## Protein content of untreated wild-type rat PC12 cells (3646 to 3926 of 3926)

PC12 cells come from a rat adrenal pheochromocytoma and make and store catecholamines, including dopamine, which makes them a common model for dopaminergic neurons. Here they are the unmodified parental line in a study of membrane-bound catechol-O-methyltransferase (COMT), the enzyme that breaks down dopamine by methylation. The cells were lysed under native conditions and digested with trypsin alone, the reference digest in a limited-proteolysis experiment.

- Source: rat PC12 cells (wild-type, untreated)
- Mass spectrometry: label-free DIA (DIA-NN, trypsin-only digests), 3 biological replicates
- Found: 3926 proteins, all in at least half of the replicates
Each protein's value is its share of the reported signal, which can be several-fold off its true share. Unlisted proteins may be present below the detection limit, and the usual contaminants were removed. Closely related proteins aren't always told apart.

| gene name | name | abundance (ppm) | seen in |
| --- | --- | --- | --- |
| Camsap1 | Calmodulin-regulated spectrin-associated protein 1 | 8 | 3/3 |
| Rab2b | RAB2B, member RAS oncogene family | 8 | 3/3 |
| Map3k7 | Mitogen-activated protein kinase kinase kinase 7 | 8 | 3/3 |
| Atp5pd | ATP synthase peripheral stalk subunit d, mitochondrial | 7.9 | 3/3 |
| Nup37 | Nucleoporin Nup37 | 7.9 | 3/3 |
| Ttf2 | Transcription termination factor 2 | 7.9 | 3/3 |
| Thada | tRNA (32-2'-O)-methyltransferase regulator THADA | 7.9 | 3/3 |
| Pnpt1 | polyribonucleotide nucleotidyltransferase | 7.8 | 3/3 |
| Msh6 | DNA mismatch repair protein | 7.8 | 3/3 |
| Clic6 | Chloride intracellular channel protein 6 | 7.8 | 2/3 |
| Tti2 | TELO2-interacting protein 2 | 7.8 | 3/3 |
| Chtf18 | Chromosome transmission fidelity factor 18 | 7.8 | 3/3 |
| Mknk1 | MAP kinase-interacting serine/threonine-protein kinase 1 | 7.8 | 3/3 |
| Dpp6 | A-type potassium channel modulatory protein DPP6 | 7.6 | 3/3 |
| Xpnpep3 | Xaa-Pro aminopeptidase 3 | 7.6 | 3/3 |
| Med4 | Mediator of RNA polymerase II transcription subunit 4 | 7.6 | 3/3 |
| Nmt2 | Glycylpeptide N-tetradecanoyltransferase | 7.6 | 3/3 |
| Sacs | Sacsin molecular chaperone | 7.6 | 3/3 |
| Mrps34 | SplA/ryanodine receptor domain and SOCS box containing 3 | 7.5 | 3/3 |
| Dbt | Dihydrolipoamide acetyltransferase component of pyruvate dehydrogenase complex | 7.5 | 3/3 |
| Rmi2 | RecQ-mediated genome instability protein 2 | 7.5 | 3/3 |
| Snx24 | Sorting nexin-24 | 7.5 | 3/3 |
| Commd4 | COMM domain containing 4 | 7.5 | 3/3 |
| Polr2d | RNA polymerase II subunit D | 7.4 | 3/3 |
| Unc119 | Protein unc-119 homolog A | 7.3 | 3/3 |
| Mrpl10 | Large ribosomal subunit protein uL10m | 7.3 | 3/3 |
| Mast1 | Microtubule-associated serine/threonine-protein kinase 1 | 7.3 | 3/3 |
| Med11 | Mediator of RNA polymerase II transcription subunit 11 | 7.3 | 3/3 |
| Lipa | Lysosomal acid lipase/cholesteryl ester hydrolase | 7.3 | 3/3 |
| Cys1 | Cystin 1 | 7.3 | 3/3 |
| Ralgapa1 | Ral GTPase-activating protein subunit alpha-1 | 7.2 | 3/3 |
| Polr1a | DNA-directed RNA polymerase I subunit RPA1 | 7.2 | 3/3 |
| Gins1 | DNA replication complex GINS protein PSF1 | 7.2 | 3/3 |
| Setdb1 | SET domain bifurcated histone lysine methyltransferase 1 | 7.2 | 3/3 |
| Dsp | Desmoplakin | 7.2 | 3/3 |
| Heatr5a | HEAT repeat-containing protein 5B | 7.2 | 3/3 |
| Ppfia2 | PTPRF interacting protein alpha 2 | 7.2 | 3/3 |
| AABR07025010.1 | glyceraldehyde-3-phosphate dehydrogenase (phosphorylating) | 7.2 | 2/3 |
| Cetn2 | Centrin 2 | 7.1 | 3/3 |
| Ace | Angiotensin-converting enzyme | 7.1 | 3/3 |
| Tpk1 | Thiamin pyrophosphokinase 1 | 7.1 | 3/3 |
| Filip1l | Filamin A interacting protein 1-like | 7.1 | 3/3 |
| Nsmaf | Protein FAN | 7 | 3/3 |
| Sp1 | Transcription factor Sp1 | 7 | 3/3 |
| Mapk8ip3 | C-Jun-amino-terminal kinase-interacting protein 3 | 7 | 3/3 |
| Rbm45 | RNA-binding protein 45 | 7 | 3/3 |
| Rlc-a | Myosin regulatory light chain RLC-A | 6.8 | 3/3 |
| Med15 | Mediator of RNA polymerase II transcription subunit 15 | 6.8 | 3/3 |
| Hectd4 | HECT domain E3 ubiquitin protein ligase 4 | 6.8 | 3/3 |
| Palm3 | Paralemmin 3 | 6.8 | 3/3 |
| Apc | Adenomatous polyposis coli protein | 6.8 | 3/3 |
| Igfbp6 | Insulin-like growth factor-binding protein 6 | 6.7 | 3/3 |
| Hexd | Hexosaminidase D | 6.7 | 2/3 |
| Mon1a | Vacuolar fusion protein MON1 homolog | 6.6 | 3/3 |
| Gfm1 | Elongation factor G, mitochondrial | 6.6 | 3/3 |
| Pars2 | Probable proline--tRNA ligase, mitochondrial | 6.6 | 3/3 |
| Rgs7 | Regulator of G-protein signaling 7 | 6.5 | 3/3 |
| Mrps18b | Small ribosomal subunit protein mS40 | 6.5 | 3/3 |
| Ppa2 | inorganic diphosphatase | 6.5 | 3/3 |
| Dennd1a | DENN domain containing 1A | 6.5 | 3/3 |
| Uqcrc1 | Cytochrome b-c1 complex subunit 1, mitochondrial | 6.5 | 3/3 |
| Fut11 | GDP-fucose protein O-fucosyltransferase 4 | 6.4 | 3/3 |
| Setd1a | [histone H3]-lysine(4) N-methyltransferase | 6.4 | 3/3 |
| Mrpl23 | Large ribosomal subunit protein uL23m | 6.4 | 3/3 |
| Mrps23 | Small ribosomal subunit protein mS23 | 6.3 | 3/3 |
| Fmr1 | Fragile X messenger ribonucleoprotein 1 | 6.3 | 3/3 |
| Stard4 | StAR-related lipid transfer protein 4 | 6.3 | 3/3 |
| Armcx2 | Armadillo repeat containing, X-linked 2 | 6.3 | 3/3 |
| Adat1 | tRNA-specific adenosine deaminase 1 | 6.3 | 3/3 |
| Tcf4 | Transcription factor 4 | 6.3 | 2/3 |
| Jph4 | AP-1 complex subunit gamma | 6.2 | 3/3 |
| Trpc4ap | Transient receptor potential cation channel, subfamily C, member 4 associated protein | 6.2 | 3/3 |
| Manba | Beta-mannosidase | 6.2 | 3/3 |
| Sdr39u1 | Short chain dehydrogenase/reductase family 39U, member 1 | 6.2 | 3/3 |
| Bub1 | BUB1 mitotic checkpoint serine/threonine kinase | 6.2 | 3/3 |
| Usp34 | ubiquitinyl hydrolase 1 | 6.1 | 3/3 |
| Entpd2 | Ectonucleoside triphosphate diphosphohydrolase 2 | 6.1 | 3/3 |
| Poldip3 | DNA polymerase delta interacting protein 3 | 6.1 | 3/3 |
| Pxk | PX domain-containing protein kinase-like protein | 6.1 | 3/3 |
| Smarcb1 | SWI/SNF-related matrix-associated actin-dependent regulator of chromatin subfamily B member 1 | 6.1 | 3/3 |
| Plod3 | Multifunctional procollagen lysine hydroxylase and glycosyltransferase LH3 | 6.1 | 3/3 |
| Rbm19 | RNA binding motif protein 19 | 6 | 3/3 |
| Mettl2 | tRNA N(3)-cytidine methyltransferase | 6 | 3/3 |
| Samd4b | Sterile alpha motif domain containing 4B | 6 | 3/3 |
| Cdc37l1 | Hsp90 co-chaperone Cdc37-like 1 | 5.9 | 3/3 |
| Slc25a4 | ADP/ATP translocase 1 | 5.9 | 3/3 |
| Ttc28 | Tetratricopeptide repeat domain 28 | 5.9 | 3/3 |
| Atg9a | Autophagy-related protein 9A | 5.9 | 3/3 |
| Son | SON DNA and RNA binding protein | 5.9 | 3/3 |
| Pop4 | Ribonuclease P protein subunit p29 | 5.9 | 3/3 |
| Entpd5 | Ectonucleoside triphosphate diphosphohydrolase 5 | 5.9 | 3/3 |
| Syt17 | Synaptotagmin-17 | 5.8 | 3/3 |
| Ints14 | Integrator complex subunit 14 | 5.7 | 3/3 |
| Pdrg1 | p53 and DNA damage-regulated protein 1 | 5.7 | 3/3 |
| Mocos | Molybdenum cofactor sulfurase | 5.7 | 3/3 |
| Ptpn9 | Tyrosine-protein phosphatase non-receptor type 9 | 5.7 | 3/3 |
| Utp25 | U3 small nucleolar RNA-associated protein 25 homolog | 5.7 | 3/3 |
| Mrpl19 | Large ribosomal subunit protein bL19m | 5.6 | 3/3 |
| Ift56 | Intraflagellar transport protein 56 | 5.6 | 3/3 |
| Aatf | Protein AATF | 5.6 | 3/3 |
| Xpo6 | Exportin 6 | 5.6 | 3/3 |
| Plcd3 | Phosphoinositide phospholipase C | 5.6 | 3/3 |
| Trio | Triple functional domain protein | 5.6 | 3/3 |
| Uaca | Uveal autoantigen with coiled-coil domains and ankyrin repeats | 5.6 | 3/3 |
| Cisd3 | CDGSH iron sulfur domain 3 | 5.5 | 3/3 |
| Gemin7 | Gem-associated protein 7 | 5.5 | 3/3 |
| Ero1b | Endoplasmic reticulum oxidoreductase 1 beta | 5.5 | 3/3 |
| Rragc | Ras-related GTP-binding protein | 5.5 | 3/3 |
| Id1 | DNA-binding protein inhibitor ID-1 | 5.4 | 3/3 |
| D2hgdh | D-2-hydroxyglutarate dehydrogenase, mitochondrial | 5.4 | 3/3 |
| Exoc1 | Exocyst complex component 1 | 5.4 | 3/3 |
| Homer1 | Homer protein homolog 1 | 5.4 | 3/3 |
| Mroh1 | Maestro heat-like repeat family member 1 | 5.4 | 3/3 |
| Acta2 | Actin, aortic smooth muscle | 5.4 | 3/3 |
| Mrps22 | Mitochondrial ribosomal protein S22 | 5.4 | 2/3 |
| Ecd | Ecdysoneless cell cycle regulator | 5.3 | 3/3 |
| Nup188 | Nucleoporin NUP188 | 5.3 | 3/3 |
| Disp2 | Protein dispatched homolog 2 | 5.3 | 3/3 |
| Ppip5k1 | Inositol hexakisphosphate and diphosphoinositol-pentakisphosphate kinase 1 | 5.3 | 3/3 |
| Tlk1 | Tousled-like kinase 1 | 5.2 | 3/3 |
| Aars2 | Alanine--tRNA ligase, mitochondrial | 5.2 | 3/3 |
| Nmd3 | 60S ribosomal export protein NMD3 | 5.2 | 3/3 |
| Pdp1 | [Pyruvate dehydrogenase [acetyl-transferring]]-phosphatase 1, mitochondrial | 5.2 | 3/3 |
| Cul7 | Cullin-7 | 5.2 | 3/3 |
| Tars2 | Threonine--tRNA ligase, mitochondrial | 5.2 | 3/3 |
| Nat10 | RNA cytidine acetyltransferase | 5.1 | 3/3 |
| Tmem102 | Transmembrane protein 102 | 5.1 | 3/3 |
| Sbf1 | SET binding factor 1 | 5 | 3/3 |
| Lrrc14 | Leucine-rich repeat-containing protein 14 | 4.9 | 3/3 |
| Pi4ka | Phosphatidylinositol 4-kinase alpha | 4.9 | 3/3 |
| ENSRNOG00000068011 | L-lactate dehydrogenase | 4.9 | 3/3 |
| Tab3 | TGF-beta activated kinase 1 (MAP3K7) binding protein 3 | 4.9 | 3/3 |
| Akap1 | A-kinase anchor protein 1, mitochondrial | 4.9 | 3/3 |
| Arap1 | Arf-GAP with Rho-GAP domain, ANK repeat and PH domain-containing protein 1 | 4.9 | 3/3 |
| Ssbp2 | Single-stranded DNA binding protein 2 | 4.8 | 3/3 |
| Bckdk | Branched-chain alpha-ketoacid dehydrogenase kinase | 4.8 | 3/3 |
| Ube2d2 | Ubiquitin-conjugating enzyme E2 D2 | 4.8 | 3/3 |
| Ercc4 | DNA repair endonuclease XPF | 4.8 | 3/3 |
| Bcl9 | B-cell CLL/lymphoma 9 protein | 4.8 | 3/3 |
| Gtf2a2 | Transcription initiation factor IIA subunit 2 | 4.8 | 2/3 |
| Ppp1r10 | Serine/threonine-protein phosphatase 1 regulatory subunit 10 | 4.8 | 3/3 |
| Zc3h14 | Zinc finger CCCH domain-containing protein 14 | 4.8 | 3/3 |
| Txndc16 | Thioredoxin domain containing 16 | 4.7 | 3/3 |
| Mrpl49 | Large ribosomal subunit protein mL49 | 4.7 | 3/3 |
| Spast | Spastin | 4.7 | 3/3 |
| Gnl2 | Nucleolar GTP-binding protein 2 | 4.7 | 3/3 |
| Haus6 | HAUS augmin like complex subunit 6 | 4.7 | 3/3 |
| Idnk | Probable gluconokinase | 4.7 | 3/3 |
| Ppp4r3b | Protein phosphatase 4, regulatory subunit 3B | 4.6 | 3/3 |
| Nt5dc3 | 5'-nucleotidase domain containing 3 | 4.6 | 2/3 |
| Nuf2 | Kinetochore protein Nuf2 | 4.6 | 3/3 |
| Ptcd3 | Small ribosomal subunit protein mS39 | 4.6 | 3/3 |
| Vps37a | VPS37A subunit of ESCRT-I | 4.6 | 3/3 |
| Gosr2 | Golgi SNAP receptor complex member 2 | 4.6 | 3/3 |
| Abi1 | Abl interactor 1 | 4.6 | 3/3 |
| Mrps9 | Mitochondrial ribosomal protein S9 | 4.6 | 3/3 |
| Pan2 | PAN2-PAN3 deadenylation complex catalytic subunit Pan2 | 4.5 | 3/3 |
| Lrp1 | Prolow-density lipoprotein receptor-related protein 1 | 4.5 | 3/3 |
| Nbeal1 | Neurobeachin-like 1 | 4.5 | 3/3 |
| Atl1 | Atlastin-1 | 4.5 | 3/3 |
| Git2 | ARF GTPase-activating protein GIT2 | 4.5 | 3/3 |
| Mrps27 | Small ribosomal subunit protein mS27 | 4.5 | 3/3 |
| Pycard | PYD and CARD domain containing | 4.5 | 3/3 |
| Lrrc42 | Leucine-rich repeat-containing protein 42 | 4.5 | 3/3 |
| Telo2 | Telomere length regulation protein TEL2 homolog | 4.4 | 3/3 |
| Oscp1 | Protein OSCP1 | 4.4 | 3/3 |
| Nup133 | Nucleoporin 133 | 4.3 | 3/3 |
| Pabpc1l2b | Poly(A) binding protein, cytoplasmic 1-like 2A | 4.3 | 3/3 |
| Vav2 | Vav guanine nucleotide exchange factor 2 | 4.3 | 3/3 |
| Ric1 | Protein RIC1 homolog | 4.3 | 3/3 |
| Trim24 | RING-type E3 ubiquitin transferase | 4.3 | 3/3 |
| Rfc1 | Replication factor C subunit 1 | 4.2 | 3/3 |
| Kif26b | Kinesin family member 26B | 4.2 | 3/3 |
| Emilin1 | Elastin microfibril interfacer 1 | 4.2 | 3/3 |
| Abhd10 | Palmitoyl-protein thioesterase ABHD10, mitochondrial | 4.2 | 3/3 |
| Ncapd3 | Condensin-2 complex subunit D3 | 4.2 | 3/3 |
| Galnt6 | Polypeptide N-acetylgalactosaminyltransferase | 4.1 | 3/3 |
| Crybg3 | Crystallin beta-gamma domain containing 3 | 4.1 | 3/3 |
| Ndufaf5 | Arginine-hydroxylase NDUFAF5, mitochondrial | 4.1 | 2/3 |
| Map3k4 | Mitogen-activated protein kinase kinase kinase 4 | 4.1 | 3/3 |
| Meis1 | Meis homeobox 1 | 4.1 | 3/3 |
| Flot1 | Flotillin-1 | 4.1 | 3/3 |
| Mgll | Monoglyceride lipase | 4 | 3/3 |
| Yes1 | Tyrosine-protein kinase | 4 | 3/3 |
| Wdr35 | WD repeat-containing protein 35 | 4 | 3/3 |
| Fxn | Frataxin, mitochondrial | 4 | 3/3 |
| Wtap | Pre-mRNA-splicing regulator WTAP | 3.9 | 3/3 |
| Anxa1 | Annexin A1 | 3.9 | 3/3 |
| Scube1 | Signal peptide, CUB and EGF-like domain-containing protein 1 | 3.9 | 3/3 |
| Adnp | Activity-dependent neuroprotector homeobox protein | 3.9 | 2/3 |
| Mon1b | Vacuolar fusion protein MON1 homolog | 3.7 | 3/3 |
| Mtmr3 | Phosphatidylinositol-3,5-bisphosphate 3-phosphatase MTMR3 | 3.7 | 3/3 |
| Mrpl15 | Large ribosomal subunit protein uL15m | 3.7 | 3/3 |
| Stat6 | Signal transducer and activator of transcription | 3.7 | 3/3 |
| Gtf3c1 | General transcription factor 3C polypeptide 1 | 3.7 | 3/3 |
| Sdf2 | Stromal cell derived factor 2 | 3.7 | 3/3 |
| Toe1 | Target of EGR1 protein 1 | 3.6 | 3/3 |
| Caskin2 | Cask-interacting protein 2 | 3.6 | 3/3 |
| Plod2 | Procollagen-lysine,2-oxoglutarate 5-dioxygenase 2 | 3.6 | 3/3 |
| Hmces | Abasic site processing protein HMCES | 3.5 | 3/3 |
| Bap1 | Ubiquitin carboxyl-terminal hydrolase BAP1 | 3.5 | 3/3 |
| Gins2 | DNA replication complex GINS protein PSF2 | 3.5 | 3/3 |
| Dido1 | Death-inducer obliterator 1 | 3.5 | 3/3 |
| Gipc3 | GIPC PDZ domain containing family, member 3 | 3.4 | 3/3 |
| Rars2 | Probable arginine--tRNA ligase, mitochondrial | 3.4 | 3/3 |
| Trim30d | Tripartite motif-containing 5 | 3.4 | 3/3 |
| Mrpl16 | Large ribosomal subunit protein uL16m | 3.4 | 3/3 |
| Herc2 | E3 ubiquitin-protein ligase HERC2 | 3.3 | 3/3 |
| Ndufv1 | NADH dehydrogenase [ubiquinone] flavoprotein 1, mitochondrial | 3.3 | 2/3 |
| Aldh3a2 | Aldehyde dehydrogenase family 3 member A2 | 3.2 | 3/3 |
| Tti1 | TELO2-interacting protein 1 homolog | 3.2 | 3/3 |
| Myo9b | Unconventional myosin-IXb | 3.2 | 3/3 |
| Lrrc75a | Leucine rich repeat containing 75A | 3.2 | 3/3 |
| Spryd7 | SPRY domain-containing protein 7 | 3.2 | 3/3 |
| Fv1 | Friend virus susceptibility 1 | 3.2 | 3/3 |
| Eci3 | Enoyl-CoA delta isomerase 2 | 3.1 | 3/3 |
| Alg2 | Alpha-1,3/1,6-mannosyltransferase ALG2 | 3.1 | 3/3 |
| Dcaf11 | DDB1- and CUL4-associated factor 11 | 3 | 3/3 |
| Hdhd5 | Haloacid dehalogenase-like hydrolase domain-containing 5 | 3 | 2/3 |
| Timm44 | Mitochondrial import inner membrane translocase subunit TIM44 | 3 | 3/3 |
| Polr3e | RNA polymerase III subunit E | 3 | 3/3 |
| Gnaq | Guanine nucleotide-binding protein subunit alpha | 2.9 | 3/3 |
| Ints4 | Integrator complex subunit 4 | 2.9 | 3/3 |
| Fbxo44 | F-box protein 44 | 2.8 | 3/3 |
| Otud7b | ubiquitinyl hydrolase 1 | 2.8 | 3/3 |
| Srsf4 | Serine and arginine rich splicing factor 4 | 2.8 | 3/3 |
| Nop9 | NOP9 nucleolar protein | 2.8 | 3/3 |
| Ist1 | IST1 homolog | 2.8 | 3/3 |
| Virma | Vir like m6A methyltransferase associated | 2.8 | 3/3 |
| Pla2g1b | Phospholipase A2 | 2.7 | 3/3 |
| Zfp598 | Zinc finger protein 598 | 2.7 | 3/3 |
| C9orf72 | Guanine nucleotide exchange factor C9orf72 homolog | 2.7 | 3/3 |
| Trappc14 | Trafficking protein particle complex subunit 14 | 2.7 | 3/3 |
| Mecr | Enoyl-[acyl-carrier-protein] reductase, mitochondrial | 2.6 | 3/3 |
| Kdm3a | Lysine-specific demethylase 3A | 2.6 | 3/3 |
| Polr1b | DNA-directed RNA polymerase I subunit RPA2 | 2.6 | 3/3 |
| Acsl4 | Long-chain-fatty-acid--CoA ligase 4 | 2.6 | 3/3 |
| Chid1 | Chitinase domain-containing protein 1 | 2.6 | 3/3 |
| Nup160 | Nucleoporin 160 | 2.5 | 3/3 |
| Pip4k2a | Phosphatidylinositol 5-phosphate 4-kinase type-2 alpha | 2.5 | 3/3 |
| Mlh3 | MutL homolog 3 | 2.5 | 3/3 |
| Pbx1 | Pre-B-cell leukemia transcription factor 1 | 2.4 | 3/3 |
| Zbtb7a | Zinc finger and BTB domain-containing protein 7A | 2.4 | 3/3 |
| Fstl3 | Follistatin-related protein 3 | 2.4 | 3/3 |
| Fchsd2 | F-BAR and double SH3 domains protein 2 | 2.4 | 3/3 |
| Tns1 | Tensin 1 | 2.3 | 3/3 |
| Ralgdsl2 | Ral guanine nucleotide dissociation stimulator like 2 | 2.3 | 3/3 |
| Tarbp1 | TAR (HIV-1) RNA binding protein 1 | 2.3 | 3/3 |
| Gfm2 | Ribosome-releasing factor 2, mitochondrial | 2.2 | 3/3 |
| Cars2 | cysteine--tRNA ligase | 2.2 | 3/3 |
| Dars2 | Aspartate--tRNA ligase, mitochondrial | 2.2 | 2/3 |
| Bcr | Breakpoint cluster region protein | 2.2 | 2/3 |
| Atl3 | Atlastin GTPase 3 | 2.2 | 3/3 |
| Vwa8 | von Willebrand factor A domain-containing protein 8 | 2.2 | 2/3 |
| Ift43 | Intraflagellar transport 43 | 2.1 | 3/3 |
| Tmem132a | Transmembrane protein 132A | 2.1 | 3/3 |
| Mrps31 | Small ribosomal subunit protein mS31 | 2.1 | 2/3 |
| Efnb2 | Ephrin B2 | 2 | 2/3 |
| Slc25a5 | ADP/ATP translocase 2 | 2 | 2/3 |
| Tdrkh | Tudor and KH domain containing | 2 | 3/3 |
| Trpv2 | Transient receptor potential cation channel subfamily V member 2 | 2 | 3/3 |
| Actn3 | Actinin alpha 3 | 1.9 | 3/3 |
| Plxna4 | Plexin-A4 | 1.8 | 3/3 |
| Orc4 | Origin recognition complex subunit 4 | 1.7 | 3/3 |
| Mpdz | Multiple PDZ domain protein | 1.6 | 2/3 |
| Ints9 | Integrator complex subunit 9 | 1.6 | 3/3 |
| Cdan1 | Codanin 1 | 1.6 | 3/3 |
| Apaf1 | Apoptotic protease-activating factor 1 | 1.6 | 3/3 |
| Tbx20 | T-box transcription factor TBX20 | 1.4 | 3/3 |
| Ankle2 | Ankyrin repeat and LEM domain-containing protein 2 | 1.4 | 3/3 |
| Banp | Protein BANP | 1.3 | 3/3 |
| Yars2 | Tyrosine--tRNA ligase, mitochondrial | 1.1 | 2/3 |
| Otulin | ubiquitinyl hydrolase 1 | 1.1 | 3/3 |
| Tysnd1 | Peroxisomal leader peptide-processing protease | 1 | 2/3 |
| Hapln4 | Hyaluronan and proteoglycan link protein 4 | 0.91 | 3/3 |
| Dhtkd1 | 2-oxoadipate dehydrogenase complex component E1 | 0.83 | 3/3 |
| Esrp2 | Epithelial splicing regulatory protein 2 | 0.75 | 3/3 |
| Esrra | Steroid hormone receptor ERR1 | 0.72 | 3/3 |
| Snupn | Snurportin-1 | 0.57 | 3/3 |
| Gatb | Glutamyl-tRNA(Gln) amidotransferase subunit B, mitochondrial | 0.23 | 2/3 |
| Rhoq | Rho-related GTP-binding protein RhoQ | 0.11 | 2/3 |